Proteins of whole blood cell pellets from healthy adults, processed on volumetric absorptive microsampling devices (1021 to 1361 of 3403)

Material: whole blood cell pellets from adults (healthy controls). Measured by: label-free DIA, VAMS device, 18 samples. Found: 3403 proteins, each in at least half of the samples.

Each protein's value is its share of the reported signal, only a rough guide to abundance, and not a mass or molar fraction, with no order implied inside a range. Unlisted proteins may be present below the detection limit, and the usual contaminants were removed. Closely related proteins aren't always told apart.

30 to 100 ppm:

| gene | description |
| --- | --- |
| ABCC5 | ATP-binding cassette sub-family C member 5 |
| ABRAXAS2 | BRISC complex subunit Abraxas 2 |
| ACSL1 | Long-chain-fatty-acid--CoA ligase 1 |
| ACTR10 | Actin-related protein 10 |
| ADD3 | Gamma-adducin |
| ADISSP | Adipose-secreted signaling protein |
| AHCYL1 | S-adenosylhomocysteine hydrolase-like protein 1 |
| AIDA | Axin interactor, dorsalization-associated protein |
| AKR1A1 | Aldo-keto reductase family 1 member A1 |
| ALG5 | Dolichyl-phosphate beta-glucosyltransferase |
| ANXA1 | Annexin A1 |
| AP1M1 | AP-1 complex subunit mu-1 |
| AP2A2 | AP-2 complex subunit alpha-2 |
| APOL1 | Apolipoprotein L1 |
| ARF6 | ADP-ribosylation factor 6 |
| ARG1 | Arginase-1 |
| ARL15 | ADP-ribosylation factor-like protein 15 |
| ARL8B | ADP-ribosylation factor-like protein 8B |
| ATL2 | Atlastin-2 |
| ATP1B3 | Sodium/potassium-transporting ATPase subunit beta-3 |
| ATP5ME | ATP synthase F(0) complex subunit e, mitochondrial |
| ATP5PB | ATP synthase peripheral stalk subunit b, mitochondrial |
| ATP5PO | ATP synthase peripheral stalk subunit OSCP, mitochondrial |
| ATP6AP2 | Renin receptor |
| ATP6V1B2 | V-type proton ATPase subunit B, brain isoform |
| BABAM2 | BRISC and BRCA1-A complex member 2 |
| BAG2 | BAG family molecular chaperone regulator 2 |
| BPNT1 | 3'(2'),5'-bisphosphate nucleotidase 1 |
| BTF3L4 | Transcription factor BTF3 homolog 4 |
| C1QB | Complement C1q subcomponent subunit B |
| C1QC | Complement C1q subcomponent subunit C |
| C2orf88 | Small membrane A-kinase anchor protein |
| C4BPB | C4b-binding protein beta chain |
| C9 | Complement component C9 |
| CAPN2 | Calpain-2 catalytic subunit |
| CARS1 | Cysteine--tRNA ligase, cytoplasmic |
| CC2D1A | Coiled-coil and C2 domain-containing protein 1A |
| CCT6B | T-complex protein 1 subunit zeta-2 |
| CD177 | CD177 antigen |
| CD5L | CD5 antigen-like |
| CDIPT | CDP-diacylglycerol--inositol 3-phosphatidyltransferase |
| CDS2 | Phosphatidate cytidylyltransferase 2 |
| CHIC2 | Cysteine-rich hydrophobic domain-containing protein 2 |
| CHID1 | Chitinase domain-containing protein 1 |
| CLIC2 | Chloride intracellular channel protein 2 |
| CLIC4 | Chloride intracellular channel protein 4 |
| CLINT1 | Clathrin interactor 1 |
| COPA | Coatomer subunit alpha |
| COPB1 | Coatomer subunit beta |
| CS | Citrate synthase, mitochondrial |
| CYB5R1 | NADH-cytochrome b5 reductase 1 |
| CYFIP1 | Cytoplasmic FMR1-interacting protein 1 |
| CZIB | CXXC motif containing zinc binding protein |
| DAD1 | Dolichyl-diphosphooligosaccharide--protein glycosyltransferase subunit DAD1 |
| DCAF11 | DDB1- and CUL4-associated factor 11 |
| DCAF6 | DDB1- and CUL4-associated factor 6 |
| DCTN4 | Dynactin subunit 4 |
| DCTN5 | Dynactin subunit 5 |
| DDT | D-dopachrome decarboxylase |
| DDX17 | Probable ATP-dependent RNA helicase DDX17 |
| DERL1 | Derlin-1 |
| DNAJB2 | DnaJ homolog subfamily B member 2 |
| DUSP23 | Dual specificity protein phosphatase 23 |
| DYNLL2 | Dynein light chain 2, cytoplasmic |
| EEF1G | Elongation factor 1-gamma |
| EIF1AX | Eukaryotic translation initiation factor 1A, X-chromosomal |
| EIF2B1 | Translation initiation factor eIF2B subunit alpha |
| EIF2B3 | Translation initiation factor eIF2B subunit gamma |
| EIF4A3 | Eukaryotic initiation factor 4A-III |
| ENOSF1 | Mitochondrial enolase superfamily member 1 |
| ERLIN2 | Erlin-2 |
| ERO1A | ERO1-like protein alpha |
| ESAM | Endothelial cell-selective adhesion molecule |
| ETF1 | Eukaryotic peptide chain release factor subunit 1 |
| EXOC5 | Exocyst complex component 5 |
| F12 | Coagulation factor XII |
| FABP5 | Fatty acid-binding protein 5 |
| FAH | Fumarylacetoacetase |
| FIBP | Acidic fibroblast growth factor intracellular-binding protein |
| FLAD1 | FAD synthase |
| FOCAD | Focadhesin |
| GART | Trifunctional purine biosynthetic protein adenosine-3 |
| GBF1 | Golgi-specific brefeldin A-resistance guanine nucleotide exchange factor 1 |
| GCA | Grancalcin |
| GID8 | Glucose-induced degradation protein 8 homolog |
| GLMN | Glomulin |
| GMPR2 | GMP reductase 2 |
| GOLGA7 | Golgin subfamily A member 7 |
| GPI | Glucose-6-phosphate isomerase |
| GRK6 | G protein-coupled receptor kinase 6 |
| GSPT1/GSPT2 | Eukaryotic peptide chain release factor GTP-binding subunit ERF3A |
| HACD3 | Very-long-chain (3R)-3-hydroxyacyl-CoA dehydratase 3 |
| HADHA | Trifunctional enzyme subunit alpha, mitochondrial |
| HGS | Hepatocyte growth factor-regulated tyrosine kinase substrate |
| HNRNPF | Heterogeneous nuclear ribonucleoprotein F |
| HNRNPK | Heterogeneous nuclear ribonucleoprotein K |
| HRAS/KRAS | GTPase HRas |
| HSD17B4 | Peroxisomal multifunctional enzyme type 2 |
| ICAM3 | Intercellular adhesion molecule 3 |
| IDE | Insulin-degrading enzyme |
| IGHV3-74 | Immunoglobulin heavy variable 3-74 |
| IGHV6-1 | Immunoglobulin heavy variable 6-1 |
| IGKV1-5 | Immunoglobulin kappa variable 1-5 |
| IMMT | MICOS complex subunit MIC60 |
| ITGA2 | Integrin alpha-2 |
| KPNA4 | Importin subunit alpha-3 |
| LAMP2 | Lysosome-associated membrane glycoprotein 2 |
| LANCL2 | LanC-like protein 2 |
| LHPP | Phospholysine phosphohistidine inorganic pyrophosphate phosphatase |
| LMAN2L | VIP36-like protein |
| LNPK | Endoplasmic reticulum junction formation protein lunapark |
| LRRC40 | Leucine-rich repeat-containing protein 40 |
| LRRC47 | Leucine-rich repeat-containing protein 47 |
| LRRC59 | Leucine-rich repeat-containing protein 59 |
| MACROH2A1 | Core histone macro-H2A.1 |
| MAEA | E3 ubiquitin-protein transferase MAEA |
| MAOB | Amine oxidase [flavin-containing] B |
| MARK3 | MAP/microtubule affinity-regulating kinase 3 |
| MAT2B | Methionine adenosyltransferase 2 subunit beta |
| MBOAT2 | Membrane-bound glycerophospholipid O-acyltransferase 2 |
| MDP1 | Magnesium-dependent phosphatase 1 |
| MEMO1 | Protein MEMO1 |
| METTL26 | Methyltransferase-like 26 |
| MINPP1 | Multiple inositol polyphosphate phosphatase 1 |
| MOGS | Mannosyl-oligosaccharide glucosidase |
| MSTO1 | Protein misato homolog 1 |
| MTAP | S-methyl-5'-thioadenosine phosphorylase |
| MYADM | Myeloid-associated differentiation marker |
| MYL4 | Myosin light chain 4 |
| MYO18A | Unconventional myosin-XVIIIa |
| MYO1C | Unconventional myosin-Ic |
| NADSYN1 | Glutamine-dependent NAD(+) synthetase |
| NAT1 | Arylamine N-acetyltransferase 1 |
| NCAPD2 | Condensin complex subunit 1 |
| NCF2 | Neutrophil cytosol factor 2 |
| NCKAP1L | Nck-associated protein 1-like |
| NECTIN1 | Nectin-1 |
| NHLRC2 | NHL repeat-containing protein 2 |
| NIBAN2 | Protein Niban 2 |
| NME1 | Nucleoside diphosphate kinase A |
| NT5C3A | Cytosolic 5'-nucleotidase 3A |
| NUDT2 | Bis(5'-nucleosyl)-tetraphosphatase [asymmetrical] |
| NUP210 | Nuclear pore membrane glycoprotein 210 |
| O00370 | LINE-1 retrotransposable element ORF2 protein |
| OLFM4 | Olfactomedin-4 |
| OSTF1 | Osteoclast-stimulating factor 1 |
| PARVB | Beta-parvin |
| PAXX | Protein PAXX |
| PDCD10 | Programmed cell death protein 10 |
| PDIA6 | Protein disulfide-isomerase A6 |
| PDZK1IP1 | PDZK1-interacting protein 1 |
| PEF1 | Peflin |
| PGM1 | Phosphoglucomutase-1 |
| PGM3 | Phosphoacetylglucosamine mutase |
| PHOSPHO1 | Phosphoethanolamine/phosphocholine phosphatase |
| PIN1 | Peptidyl-prolyl cis-trans isomerase NIMA-interacting 1 |
| PITPNA | Phosphatidylinositol transfer protein alpha isoform |
| PITPNB | Phosphatidylinositol transfer protein beta isoform |
| PMM2 | Phosphomannomutase 2 |
| PPIH | Peptidyl-prolyl cis-trans isomerase H |
| PPIL1 | Peptidyl-prolyl cis-trans isomerase-like 1 |
| PPIL3 | Peptidyl-prolyl cis-trans isomerase-like 3 |
| PPP1CB | Serine/threonine-protein phosphatase PP1-beta catalytic subunit |
| PPP1CC/PPP1CA/PPP1CB | Serine/threonine-protein phosphatase PP1-gamma catalytic subunit |
| PPP2R5B | Serine/threonine-protein phosphatase 2A 56 kDa regulatory subunit beta isoform |
| PPP6R2 | Serine/threonine-protein phosphatase 6 regulatory subunit 2 |
| PRAF2 | PRA1 family protein 2 |
| PREP | Prolyl endopeptidase |
| PRG2 | Bone marrow proteoglycan |
| PRKAR2B | cAMP-dependent protein kinase type II-beta regulatory subunit |
| PRKDC | DNA-dependent protein kinase catalytic subunit |
| PRNP | Major prion protein |
| PRTN3 | Myeloblastin |
| PRUNE1 | Exopolyphosphatase PRUNE1 |
| PSEN1 | Presenilin-1 |
| PTRHD1 | Putative peptidyl-tRNA hydrolase PTRHD1 |
| PURA | Transcriptional activator protein Pur-alpha |
| PYGL | Glycogen phosphorylase, liver form |
| RAB3GAP1 | Rab3 GTPase-activating protein catalytic subunit |
| RACK1 | Small ribosomal subunit protein RACK1 |
| RAD23A | UV excision repair protein RAD23 homolog A |
| RAD50 | DNA repair protein RAD50 |
| RANBP6 | Ran-binding protein 6 |
| RAPGEF2 | Rap guanine nucleotide exchange factor 2 |
| RIMOC1 | RAB7A-interacting MON1-CCZ1 complex subunit 1 |
| RNASE3 | Eosinophil cationic protein |
| RNF7 | RING-box protein 2 |
| ROCK2 | Rho-associated protein kinase 2 |
| RPL10 | Large ribosomal subunit protein uL16 |
| RPL11 | Large ribosomal subunit protein uL5 |
| RPL14 | Large ribosomal subunit protein eL14 |
| RPL23A | Large ribosomal subunit protein uL23 |
| RPL27 | Large ribosomal subunit protein eL27 |
| RPL31 | Large ribosomal subunit protein eL31 |
| RPL32 | Large ribosomal subunit protein eL32 |
| RPL4 | Large ribosomal subunit protein uL4 |
| RPL5 | Large ribosomal subunit protein uL18 |
| RPL7 | Large ribosomal subunit protein uL30 |
| RPL7A | Large ribosomal subunit protein eL8 |
| RPL8 | Large ribosomal subunit protein uL2 |
| RPN2 | Dolichyl-diphosphooligosaccharide--protein glycosyltransferase subunit 2 |
| RPS16 | Small ribosomal subunit protein uS9 |
| RPS17 | Small ribosomal subunit protein eS17 |
| RPS20 | Small ribosomal subunit protein uS10 |
| RPS4Y1/RPS4X | Small ribosomal subunit protein eS4, Y isoform 1 |
| RPS5 | Small ribosomal subunit protein uS7 |
| RPS6KA3 | Ribosomal protein S6 kinase alpha-3 |
| RPTOR | Regulatory-associated protein of mTOR |
| SAMHD1 | Deoxynucleoside triphosphate triphosphohydrolase SAMHD1 |
| SAR1B | Small COPII coat GTPase SAR1B |
| SEC61B | Protein transport protein Sec61 subunit beta |
| SEPTIN9 | Septin-9 |
| SERPINB9 | Serpin B9 |
| SERPINF2 | Alpha-2-antiplasmin |
| SFXN1 | Sideroflexin-1 |
| SHPK | Sedoheptulokinase |
| SLC12A7 | Solute carrier family 12 member 7 |
| SLC25A24 | Mitochondrial adenyl nucleotide antiporter SLC25A24 |
| SLC2A4 | Solute carrier family 2, facilitated glucose transporter member 4 |
| SLC37A4 | Glucose-6-phosphate exchanger SLC37A4 |
| SLC43A2 | Large neutral amino acids transporter small subunit 4 |
| SLFN14 | Protein SLFN14 |
| SMIM5 | Small integral membrane protein 5 |
| SMS | Spermine synthase |
| SNX9 | Sorting nexin-9 |
| SPCS2 | Signal peptidase complex subunit 2 |
| SPCS3 | Signal peptidase complex subunit 3 |
| SPPL2A | Signal peptide peptidase-like 2A |
| SQOR | Sulfide:quinone oxidoreductase, mitochondrial |
| SRC | Proto-oncogene tyrosine-protein kinase Src |
| SSR4 | Translocon-associated protein subunit delta |
| STAMBP | STAM-binding protein |
| STAT3 | Signal transducer and activator of transcription 3 |
| STAT6 | Signal transducer and activator of transcription 6 |
| STIM1 | Stromal interaction molecule 1 |
| STRADB | STE20-related kinase adapter protein beta |
| STT3A | Dolichyl-diphosphooligosaccharide--protein glycosyltransferase subunit STT3A |
| STX11 | Syntaxin-11 |
| STXBP3 | Syntaxin-binding protein 3 |
| TATDN1 | Deoxyribonuclease TATDN1 |
| TBCD | Tubulin-specific chaperone D |
| TBCEL | Tubulin-specific chaperone cofactor E-like protein |
| TGFB1I1 | Transforming growth factor beta-1-induced transcript 1 protein |
| TIPRL | TIP41-like protein |
| TLCD4 | TLC domain-containing protein 4 |
| TMED4 | Transmembrane emp24 domain-containing protein 4 |
| TMEM205 | Transmembrane protein 205 |
| TMEM40 | Transmembrane protein 40 |
| TMEM9B | Transmembrane protein 9B |
| TMOD1 | Tropomodulin-1 |
| TPM4 | Tropomyosin alpha-4 chain |
| TPP1 | Tripeptidyl-peptidase 1 |
| TUBB6 | Tubulin beta-6 chain |
| TXNDC5 | Thioredoxin domain-containing protein 5 |
| UBE3C | Ubiquitin-protein ligase E3C |
| UBL4A | Ubiquitin-like protein 4A |
| UCHL3 | Ubiquitin carboxyl-terminal hydrolase isozyme L3 |
| UCHL5 | Ubiquitin carboxyl-terminal hydrolase isozyme L5 |
| UMPS | Uridine 5'-monophosphate synthase |
| UQCRB | Cytochrome b-c1 complex subunit 7 |
| UQCRC2 | Cytochrome b-c1 complex subunit 2, mitochondrial |
| USE1 | Vesicle transport protein USE1 |
| VAMP3 | Vesicle-associated membrane protein 3 |
| VCPIP1 | Deubiquitinating protein VCPIP1 |
| VPS13C | Intermembrane lipid transfer protein VPS13C |
| VPS25 | Vacuolar protein-sorting-associated protein 25 |
| VPS35 | Vacuolar protein sorting-associated protein 35 |
| WNK1 | Serine/threonine-protein kinase WNK1 |
| XPOT | Exportin-T |
| YWHAH | 14-3-3 protein eta |
| ZC3HAV1L | Zinc finger CCCH-type antiviral protein 1-like |
| ZYX | Zyxin |

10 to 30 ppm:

| gene name | protein |
| --- | --- |
| ANO6 | Anoctamin-6 |
| AP1G1 | AP-1 complex subunit gamma-1 |
| ATG2A | Autophagy-related protein 2 homolog A |
| ATP11B | Phospholipid-transporting ATPase IF |
| ATP11C | Phospholipid-transporting ATPase IG |
| C11orf54 | Ester hydrolase C11orf54 |
| COPB2 | Coatomer subunit beta' |
| CYB5B | Cytochrome b5 type B |
| DNAJC2 | DnaJ homolog subfamily C member 2 |
| DNAJC9 | DnaJ homolog subfamily C member 9 |
| DNM1L | Dynamin-1-like protein |
| DPM1 | Dolichol-phosphate mannosyltransferase subunit 1 |
| DPYSL2 | Dihydropyrimidinase-related protein 2 |
| EHBP1L1 | EH domain-binding protein 1-like protein 1 |
| EPS15 | Epidermal growth factor receptor substrate 15 |
| ERP29 | Endoplasmic reticulum resident protein 29 |
| FKBP1A | Peptidyl-prolyl cis-trans isomerase FKBP1A |
| FKBP2 | Peptidyl-prolyl cis-trans isomerase FKBP2 |
| GPT | Alanine aminotransferase 1 |
| GSDMD | Gasdermin-D |
| GSTM3 | Glutathione S-transferase Mu 3 |
| GYS1 | Glycogen [starch] synthase, muscle |
| HBS1L | HBS1-like protein |
| HECTD4 | Probable E3 ubiquitin-protein ligase HECTD4 |
| HLA-H/HLA-A | Putative HLA class I histocompatibility antigen, alpha chain H |
| HM13 | Signal peptide peptidase |
| HNRNPH1 | Heterogeneous nuclear ribonucleoprotein H |
| IGHV3-7 | Immunoglobulin heavy variable 3-7 |
| KLC1 | Kinesin light chain 1 |
| KNTC1 | Kinetochore-associated protein 1 |
| LARS1 | Leucine--tRNA ligase, cytoplasmic |
| LPCAT3 | Lysophospholipid acyltransferase 5 |
| MFSD1 | Lysosomal dipeptide transporter MFSD1 |
| MOB2 | MOB kinase activator 2 |
| MYO1F | Unconventional myosin-If |
| MYO1G | Unconventional myosin-Ig |
| NAGK | N-acetyl-D-glucosamine kinase |
| NAXD | ATP-dependent (S)-NAD(P)H-hydrate dehydratase |
| NBEAL2 | Neurobeachin-like protein 2 |
| PDE5A | cGMP-specific 3',5'-cyclic phosphodiesterase |
| PHKG2 | Phosphorylase b kinase gamma catalytic chain, liver/testis isoform |
| PPM1A | Protein phosphatase 1A |
| PPP1CA | Serine/threonine-protein phosphatase PP1-alpha catalytic subunit |
| RABGGTB | Geranylgeranyl transferase type-2 subunit beta |
| RASA3 | Ras GTPase-activating protein 3 |
| RMND5A | E3 ubiquitin-protein transferase RMND5A |
| RPSA | Small ribosomal subunit protein uS2 |
| SAAL1 | Protein SAAL1 |
| SEC61A1 | Protein transport protein Sec61 subunit alpha isoform 1 |
| SEPTIN7 | Septin-7 |
| SERPINB1 | Leukocyte elastase inhibitor |
| SLC25A20 | Mitochondrial carnitine/acylcarnitine carrier protein |
| SMC2 | Structural maintenance of chromosomes protein 2 |
| SMCHD1 | Structural maintenance of chromosomes flexible hinge domain-containing protein 1 |
| SND1 | Staphylococcal nuclease domain-containing protein 1 |
| SULT1A1 | Sulfotransferase 1A1 |
| TBC1D15 | TBC1 domain family member 15 |
| TMC6 | Transmembrane channel-like protein 6 |
| TOR4A | Torsin-4A |
| TPMT | Thiopurine S-methyltransferase |
| TRAF2 | TNF receptor-associated factor 2 |
| TSPAN9 | Tetraspanin-9 |
| UBXN1 | UBX domain-containing protein 1 |
| ULK3 | Serine/threonine-protein kinase ULK3 |
| VPS36 | Vacuolar protein-sorting-associated protein 36 |
| WDFY1 | WD repeat and FYVE domain-containing protein 1 |
| WDR26 | WD repeat-containing protein 26 |
| WNK2 | Serine/threonine-protein kinase WNK2 |
| YBX3/YBX1/YBX2 | Y-box-binding protein 3 |